## Proteome of the wild-type male mouse sublingual gland (1 to 385 of 3853)

Sublingual glands from six-month-old wild-type male mice were profiled by TMT-based global proteomics, as controls in a study of the O-glycosylation enzyme GalNAc-T3 (Galnt3). The sublingual gland is a mainly mucous salivary gland that secretes the mucin Muc19.

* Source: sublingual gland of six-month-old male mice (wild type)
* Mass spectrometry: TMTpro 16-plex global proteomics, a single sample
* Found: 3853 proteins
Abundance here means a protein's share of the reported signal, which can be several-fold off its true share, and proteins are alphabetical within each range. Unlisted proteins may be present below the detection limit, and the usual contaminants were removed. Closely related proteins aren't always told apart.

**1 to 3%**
gene name,protein
A2ml1,Alpha-2-macroglobulin-like protein 1
Muc19,Mucin-19

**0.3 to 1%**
gene name,name
Acly,ATP-citrate synthase
Acta2,"Actin, aortic smooth muscle"
Alb,Albumin
Atp1a1,Sodium/potassium-transporting ATPase subunit alpha-1
Atp2a3,Sarcoplasmic/endoplasmic reticulum calcium ATPase 3
Atp5f1a,"ATP synthase F(1) complex subunit alpha, mitochondrial"
Atp5f1b,"ATP synthase F(1) complex catalytic subunit beta, mitochondrial"
Calr,Calreticulin
Cltc,Clathrin heavy chain 1
Copa,Coatomer subunit alpha
Eef1a1,Elongation factor 1-alpha 1
Eef2,Elongation factor 2
Eno1,Alpha-enolase
Flna,Filamin-A
Gapdh,Glyceraldehyde-3-phosphate dehydrogenase
Gfpt1,Glutamine--fructose-6-phosphate aminotransferase [isomerizing] 1
H2bc18,Histone H2B type 2-B
Hdlbp,Vigilin
Hsp90b1,Endoplasmin
Hspa5,Endoplasmic reticulum chaperone BiP
Hspa8,Heat shock cognate 71 kDa protein
Krt18,"Keratin, type I cytoskeletal 18"
Krt8,"Keratin, type II cytoskeletal 8"
Myh11,Myosin-11
Myh9,Myosin-9
P4hb,Protein disulfide-isomerase
Pdia3,Protein disulfide-isomerase A3
Pdia4,Protein disulfide-isomerase A4
Pkm,Pyruvate kinase PKM
Rrbp1,Ribosome-binding protein 1
Sec31a,Protein transport protein Sec31A
Vcp,Transitional endoplasmic reticulum ATPase

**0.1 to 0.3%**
gene,description
Aars1,"Alanine--tRNA ligase, cytoplasmic"
Acadl,"Long-chain specific acyl-CoA dehydrogenase, mitochondrial"
Acat1,"Acetyl-CoA acetyltransferase, mitochondrial"
Aco2,"Aconitate hydratase, mitochondrial"
Actb,"Actin, cytoplasmic 1"
Actn4,Alpha-actinin-4
Adh1,Alcohol dehydrogenase 1
Ak3,"GTP:AMP phosphotransferase AK3, mitochondrial"
Akr1b1,Aldo-keto reductase family 1 member B1
Aldh1l2,Mitochondrial 10-formyltetrahydrofolate dehydrogenase
Aldh2,"Aldehyde dehydrogenase, mitochondrial"
Aldh6a1,"Methylmalonate-semialdehyde/malonate-semialdehyde dehydrogenase [acylating], mitochondrial"
Aldh7a1,Alpha-aminoadipic semialdehyde dehydrogenase
Aldoa,Fructose-bisphosphate aldolase A
Anxa1,Annexin A1
Anxa2,Annexin A2
Anxa5,Annexin A5
Anxa6,Annexin A6
Arcn1,Coatomer subunit delta
Arg1,Arginase-1
Asns,Asparagine synthetase [glutamine-hydrolyzing]
Atp5f1c,"ATP synthase F(1) complex subunit gamma, mitochondrial"
Atp5po,"ATP synthase peripheral stalk subunit OSCP, mitochondrial"
Calm2,Calmodulin-2
Cat,Catalase
Cbr1,Carbonyl reductase [NADPH] 1
Ces1d,Carboxylesterase 1D
Cfl1,Cofilin-1
Ckap4,Cytoskeleton-associated protein 4
Cmas,N-acylneuraminate cytidylyltransferase
Cmpk1,UMP-CMP kinase
Cnn1,Calponin-1
Copb1,Coatomer subunit beta
Copb2,Coatomer subunit beta'
Copg1,Coatomer subunit gamma-1
Cpd,Carboxypeptidase D
Cyp2f2,Cytochrome P450 2F2
Ddost,Dolichyl-diphosphooligosaccharide--protein glycosyltransferase 48 kDa subunit
Ddx5,Probable ATP-dependent RNA helicase DDX5
Dsp,Desmoplakin
Dstn,Destrin
Dync1h1,Cytoplasmic dynein 1 heavy chain 1
Echs1,"Enoyl-CoA hydratase, mitochondrial"
Eef1g,Elongation factor 1-gamma
Eprs1,Bifunctional glutamate/proline--tRNA ligase
Etfa,"Electron transfer flavoprotein subunit alpha, mitochondrial"
Etfb,Electron transfer flavoprotein subunit beta
Fasn,Fatty acid synthase
Fh,"Fumarate hydratase, mitochondrial"
Flnb,Filamin-B
Gale,UDP-glucose 4-epimerase
Galnt7,N-acetylgalactosaminyltransferase 7
Ganab,Neutral alpha-glucosidase AB
Gdi2,Rab GDP dissociation inhibitor beta
Glud1,"Glutamate dehydrogenase 1, mitochondrial"
Gmds,"GDP-mannose 4,6 dehydratase"
Gne,Bifunctional UDP-N-acetylglucosamine 2-epimerase/N-acetylmannosamine kinase
Got2,"Aspartate aminotransferase, mitochondrial"
Gpi,Glucose-6-phosphate isomerase
Gstm2,Glutathione S-transferase Mu 2
H1-2,Histone H1.2
H1-4,Histone H1.4
H3c1,Histone H3.1
H4c1,Histone H4
Hadha,"Trifunctional enzyme subunit alpha, mitochondrial"
Hadhb,"Trifunctional enzyme subunit beta, mitochondrial"
Hba,Hemoglobin subunit alpha
Hbb-b1,Hemoglobin subunit beta-1
Hexb,Beta-hexosaminidase subunit beta
Hk1,Hexokinase-1
Hnrnpa2b1,Heterogeneous nuclear ribonucleoproteins A2/B1
Hnrnpk,Heterogeneous nuclear ribonucleoprotein K
Hnrnpm,Heterogeneous nuclear ribonucleoprotein M
Hnrnpu,Heterogeneous nuclear ribonucleoprotein U
Hsp90ab1,Heat shock protein HSP 90-beta
Hspa4,Heat shock 70 kDa protein 4
Hspa9,"Stress-70 protein, mitochondrial"
Hspd1,"60 kDa heat shock protein, mitochondrial"
Hspg2,Basement membrane-specific heparan sulfate proteoglycan core protein
Hyou1,Hypoxia up-regulated protein 1
Idh2,"Isocitrate dehydrogenase [NADP], mitochondrial"
Immt,MICOS complex subunit Mic60
Iqgap1,Ras GTPase-activating-like protein IQGAP1
Iqgap2,Ras GTPase-activating-like protein IQGAP2
Krt7,"Keratin, type II cytoskeletal 7"
Lama2,Laminin subunit alpha-2
Lamc1,Laminin subunit gamma-1
Lap3,Cytosol aminopeptidase
Lcp1,Plastin-2
Ldha,L-lactate dehydrogenase A chain
Lman1,Protein ERGIC-53
Lman1l,Protein ERGIC-53-like
Lmna,Prelamin-A/C
Lta4h,Leukotriene A-4 hydrolase
Mdh1,"Malate dehydrogenase, cytoplasmic"
Mdh2,"Malate dehydrogenase, mitochondrial"
Mia3,Transport and Golgi organization protein 1 homolog
Myh14,Myosin-14
Myl12b,Myosin regulatory light chain 12B
Nans,N-acetylneuraminate-9-phosphate synthase
Ncl,Nucleolin
Ndufs1,"NADH-ubiquinone oxidoreductase 75 kDa subunit, mitochondrial"
Nme1,Nucleoside diphosphate kinase A
Nnt,"NAD(P) transhydrogenase, mitochondrial"
Npm1,Nucleophosmin
Nucb1,Nucleobindin-1
Nucb2,Nucleobindin-2
Nxpe4,NXPE family member 4
Padi2,Protein-arginine deiminase type-2
Pc,"Pyruvate carboxylase, mitochondrial"
Pck2,"Phosphoenolpyruvate carboxykinase [GTP], mitochondrial"
Pdia6,Protein disulfide-isomerase A6
Pdxdc1,Pyridoxal-dependent decarboxylase domain-containing protein 1
Pfn1,Profilin-1
Pgk1,Phosphoglycerate kinase 1
Plec,Plectin
Pmm2,Phosphomannomutase 2
Ppia,Peptidyl-prolyl cis-trans isomerase A
Ppib,Peptidyl-prolyl cis-trans isomerase B
Prdx1,Peroxiredoxin-1
Prdx6,Peroxiredoxin-6
Prkcsh,Glucosidase 2 subunit beta
Rab1a,Ras-related protein Rab-1A
Rack1,Small ribosomal subunit protein RACK1
Rpl3,Large ribosomal subunit protein uL3
Rpl4,Large ribosomal subunit protein uL4
Rpl5,Large ribosomal subunit protein uL18
Rpl6,Large ribosomal subunit protein eL6
Rplp0,Large ribosomal subunit protein uL10
Rpn1,Dolichyl-diphosphooligosaccharide--protein glycosyltransferase subunit 1
Rpn2,Dolichyl-diphosphooligosaccharide--protein glycosyltransferase subunit 2
Rps10,Small ribosomal subunit protein eS10
Rps16,Small ribosomal subunit protein uS9
Rps19,Small ribosomal subunit protein eS19
Rps2,Small ribosomal subunit protein uS5
Rps3,Small ribosomal subunit protein uS3
Rps4x,Small ribosomal subunit protein eS4
Sdha,"Succinate dehydrogenase [ubiquinone] flavoprotein subunit, mitochondrial"
Sec16a,Protein transport protein Sec16A
Sec23b,Protein transport protein Sec23B
Selenbp1,Methanethiol oxidase
Slc12a2,Solute carrier family 12 member 2
Slc25a5,ADP/ATP translocase 2
Snd1,Staphylococcal nuclease domain-containing protein 1
Sptan1,"Spectrin alpha chain, non-erythrocytic 1"
Sptbn1,"Spectrin beta chain, non-erythrocytic 1"
St3gal1,"CMP-N-acetylneuraminate-beta-galactosamide-alpha-2,3-sialyltransferase 1"
Suclg2,"Succinate--CoA ligase [GDP-forming] subunit beta, mitochondrial"
Tagln,Transgelin
Tagln2,Transgelin-2
Taldo1,Transaldolase
Tars1,"Threonine--tRNA ligase 1, cytoplasmic"
Tf,Serotransferrin
Tkt,Transketolase
Tln1,Talin-1
Tmed10,Transmembrane emp24 domain-containing protein 10
Tpi1,Triosephosphate isomerase
Tpm1,Tropomyosin alpha-1 chain
Tuba1a,Tubulin alpha-1A chain
Tubb4b,Tubulin beta-4B chain
Txndc5,Thioredoxin domain-containing protein 5
Uba1,Ubiquitin-like modifier-activating enzyme 1
Uggt1,UDP-glucose:glycoprotein glucosyltransferase 1
Ugp2,UTP--glucose-1-phosphate uridylyltransferase
Uso1,General vesicular transport factor p115
Vcl,Vinculin
Vdac1,Non-selective voltage-gated ion channel VDAC1
Vdac2,Non-selective voltage-gated ion channel VDAC2
Wdr1,WD repeat-containing protein 1
Ywhae,14-3-3 protein epsilon
Ywhaq,14-3-3 protein theta
Ywhaz,14-3-3 protein zeta/delta

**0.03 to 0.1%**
gene,protein
Acaa2,"3-ketoacyl-CoA thiolase, mitochondrial"
Actn1,Alpha-actinin-1
Agr2,Anterior gradient protein 2 homolog
Ahcy,Adenosylhomocysteinase
Akr1a1,Aldo-keto reductase family 1 member A1
Aldh18a1,Delta-1-pyrroline-5-carboxylate synthase
Aldh1a7,"Aldehyde dehydrogenase, cytosolic 1"
Aldh1l1,Cytosolic 10-formyltetrahydrofolate dehydrogenase
Aldh9a1,4-trimethylaminobutyraldehyde dehydrogenase
Anp32a,Acidic leucine-rich nuclear phosphoprotein 32 family member A
Anxa4,Annexin A4
Anxa7,Annexin A7
Ap1b1,AP-1 complex subunit beta-1
Apoa1,Apolipoprotein A-I
Arf5,ADP-ribosylation factor 5
Arfgap3,ADP-ribosylation factor GTPase-activating protein 3
Arhgdia,Rho GDP-dissociation inhibitor 1
Asph,Aspartyl/asparaginyl beta-hydroxylase
Atp1b1,Sodium/potassium-transporting ATPase subunit beta-1
Atp2a2,Sarcoplasmic/endoplasmic reticulum calcium ATPase 2
Atp5pd,"ATP synthase peripheral stalk subunit d, mitochondrial"
Bcat2,"Branched-chain-amino-acid aminotransferase, mitochondrial"
C3,Complement C3
Cand1,Cullin-associated NEDD8-dissociated protein 1
Canx,Calnexin
Cap1,Adenylyl cyclase-associated protein 1
Cct6a,T-complex protein 1 subunit zeta
Cgref1,Cell growth regulator with EF hand domain protein 1
Ckmt1,"Creatine kinase U-type, mitochondrial"
Col1a2,Collagen alpha-2(I) chain
Cope,Coatomer subunit epsilon
Cox5a,"Cytochrome c oxidase subunit 5A, mitochondrial"
Cox5b,"Cytochrome c oxidase subunit 5B, mitochondrial"
Cox6b1,Cytochrome c oxidase subunit 6B1
Crip2,Cysteine-rich protein 2
Cs,"Citrate synthase, mitochondrial"
Csrp1,Cysteine and glycine-rich protein 1
Ctnna1,Catenin alpha-1
Dars1,"Aspartate--tRNA ligase, cytoplasmic"
Ddx1,ATP-dependent RNA helicase DDX1
Ddx39b,Spliceosome RNA helicase Ddx39b
Ddx3x,ATP-dependent RNA helicase DDX3X
Dld,"Dihydrolipoyl dehydrogenase, mitochondrial"
Dlst,"Dihydrolipoyllysine-residue succinyltransferase component of 2-oxoglutarate dehydrogenase complex, mitochondrial"
Dnajc3,DnaJ homolog subfamily C member 3
Dnm2,Dynamin-2
Eef1b,Elongation factor 1-beta
Ehd4,EH domain-containing protein 4
Eif3a,Eukaryotic translation initiation factor 3 subunit A
Eif4a2,Eukaryotic initiation factor 4A-II
Eif4g1,Eukaryotic translation initiation factor 4 gamma 1
Eif5a,Eukaryotic translation initiation factor 5A-1
Eppk1,Epiplakin
Ergic1,Endoplasmic reticulum-Golgi intermediate compartment protein 1
Erlin2,Erlin-2
Erp44,Endoplasmic reticulum resident protein 44
Fau,Ubiquitin-like FUBI-ribosomal protein eS30 fusion protein
Fbn1,Fibrillin-1
Fkbp2,Peptidyl-prolyl cis-trans isomerase FKBP2
Gcn1,Stalled ribosome sensor GCN1
Glg1,Golgi apparatus protein 1
Gmppb,Mannose-1-phosphate guanylyltransferase catalytic subunit beta
Gorasp2,Golgi reassembly-stacking protein 2
Gsta3,Glutathione S-transferase A3
Gstm1,Glutathione S-transferase Mu 1
H2ax,Histone H2AX
Hadh,"Hydroxyacyl-coenzyme A dehydrogenase, mitochondrial"
Hmgb1,High mobility group protein B1
Hnrnpa3,Heterogeneous nuclear ribonucleoprotein A3
Hnrnph1,Heterogeneous nuclear ribonucleoprotein H
Hnrnpl,Heterogeneous nuclear ribonucleoprotein L
Hpx,Hemopexin
Hsp90aa1,Heat shock protein HSP 90-alpha
Hspe1,"10 kDa heat shock protein, mitochondrial"
Idh1,Isocitrate dehydrogenase [NADP] cytoplasmic
Idh3a,"Isocitrate dehydrogenase [NAD] subunit alpha, mitochondrial"
Ivd,"Isovaleryl-CoA dehydrogenase, mitochondrial"
Jup,Junction plakoglobin
Kars1,Lysine--tRNA ligase
Kif5b,Kinesin-1 heavy chain
Lamb2,Laminin subunit beta-2
Lasp1,LIM and SH3 domain protein 1
Ldhb,L-lactate dehydrogenase B chain
Lmnb1,Lamin-B1
Lmnb2,Lamin-B2
Lrrc59,Leucine-rich repeat-containing protein 59
Mia2,Melanoma inhibitory activity protein 2
Msn,Moesin
Mtarc2,Mitochondrial amidoxime reducing component 2
Mthfd1,"C-1-tetrahydrofolate synthase, cytoplasmic"
Mydgf,Myeloid-derived growth factor
Myl6,Myosin light polypeptide 6
Mylk,"Myosin light chain kinase, smooth muscle"
Myo1c,Unconventional myosin-Ic
Naga,Alpha-N-acetylgalactosaminidase
Nars1,"Asparagine--tRNA ligase, cytoplasmic"
Ndufv1,"NADH dehydrogenase [ubiquinone] flavoprotein 1, mitochondrial"
Nid1,Nidogen-1
Nipsnap2,Protein NipSnap homolog 2
Nono,Non-POU domain-containing octamer-binding protein
Npepps,Puromycin-sensitive aminopeptidase
Nsf,Vesicle-fusing ATPase
Oat,"Ornithine aminotransferase, mitochondrial"
Ogdh,2-oxoglutarate dehydrogenase complex component E1
Oxct1,"Succinyl-CoA:3-ketoacid coenzyme A transferase 1, mitochondrial"
Pa2g4,Proliferation-associated protein 2G4
Pabpc1,Polyadenylate-binding protein 1
Park7,Parkinson disease protein 7 homolog
Pcbp1,Poly(rC)-binding protein 1
Pcca,"Propionyl-CoA carboxylase alpha chain, mitochondrial"
Pdcd6ip,Programmed cell death 6-interacting protein
Pdha1,"Pyruvate dehydrogenase E1 component subunit alpha, somatic form, mitochondrial"
Pdia5,Protein disulfide-isomerase A5
Pgam1,Phosphoglycerate mutase 1
Pgd,"6-phosphogluconate dehydrogenase, decarboxylating"
Pgm1,Phosphoglucomutase-1
Phb2,Prohibitin-2
Phgdh,D-3-phosphoglycerate dehydrogenase
Ppa1,Inorganic pyrophosphatase
Prdx2,Peroxiredoxin-2
Prdx5,"Peroxiredoxin-5, mitochondrial"
Prrc1,Protein PRRC1
Pygb,"Glycogen phosphorylase, brain form"
Pzp,Pregnancy zone protein
Q91V76,Ester hydrolase C11orf54 homolog
Rab2a,Ras-related protein Rab-2A
Rab3d,Ras-related protein Rab-3D
Rars1,"Arginine--tRNA ligase, cytoplasmic"
Rhoa,Transforming protein RhoA
Rpl10,Large ribosomal subunit protein uL16
Rpl10a,Large ribosomal subunit protein uL1
Rpl11,Large ribosomal subunit protein uL5
Rpl12,Large ribosomal subunit protein uL11
Rpl13a,Large ribosomal subunit protein uL13
Rpl15,Large ribosomal subunit protein eL15
Rpl19,Large ribosomal subunit protein eL19
Rpl23a,Large ribosomal subunit protein uL23
Rpl27,Large ribosomal subunit protein eL27
Rpl32,Large ribosomal subunit protein eL32
Rpl37,Large ribosomal subunit protein eL37
Rpl7,Large ribosomal subunit protein uL30
Rps11,Small ribosomal subunit protein uS17
Rps17,Small ribosomal subunit protein eS17
Rps18,Small ribosomal subunit protein uS13
Rps23,Small ribosomal subunit protein uS12
Rps25,Small ribosomal subunit protein eS25
Rps3a,Small ribosomal subunit protein eS1
Rps7,Small ribosomal subunit protein eS7
Rps8,Small ribosomal subunit protein eS8
Rps9,Small ribosomal subunit protein uS4
Rpsa,Small ribosomal subunit protein uS2
Rtcb,RNA-splicing ligase RtcB homolog
Sar1b,Small COPII coat GTPase SAR1B
Sars1,"Serine--tRNA ligase, cytoplasmic"
Sdhb,"Succinate dehydrogenase [ubiquinone] iron-sulfur subunit, mitochondrial"
Serpina1a,Alpha-1-antitrypsin 1-1
Slc25a3,Solute carrier family 25 member 3
Sod1,Superoxide dismutase [Cu-Zn]
Sorbs2,Sorbin and SH3 domain-containing protein 2
St3gal4,"CMP-N-acetylneuraminate-beta-galactosamide-alpha-2,3-sialyltransferase 4"
Stip1,Stress-induced-phosphoprotein 1
Stt3a,Dolichyl-diphosphooligosaccharide--protein glycosyltransferase subunit STT3A
Suclg1,"Succinate--CoA ligase [ADP/GDP-forming] subunit alpha, mitochondrial"
Syncrip,Heterogeneous nuclear ribonucleoprotein Q
Tm9sf2,Transmembrane 9 superfamily member 2
Tm9sf3,Transmembrane 9 superfamily member 3
Tmed2,Transmembrane emp24 domain-containing protein 2
Tmed9,Transmembrane emp24 domain-containing protein 9
Tmsb4x,Thymosin beta-4
Tpd52,Tumor protein D52
Tpm2,Tropomyosin beta chain
Tpt1,Translationally-controlled tumor protein
Tufm,"Elongation factor Tu, mitochondrial"
Uqcrc1,"Cytochrome b-c1 complex subunit 1, mitochondrial"
Uqcrc2,"Cytochrome b-c1 complex subunit 2, mitochondrial"
Vars1,Valine--tRNA ligase
Vat1,Synaptic vesicle membrane protein VAT-1 homolog
Vdac3,Non-selective voltage-gated ion channel VDAC3
Vim,Vimentin

Alpha-2-macroglobulin-like protein 1 and mucin-19 lead the list. They are joined by enzymes that feed and build mucin glycans: Gfpt1 (hexosamine synthesis), Nans (sialic acid synthesis) and the O-glycan initiating transferase GalNAc-T7. Abundant ER chaperones and the cargo receptor ERGIC-53 fit a gland with a heavy secretory load.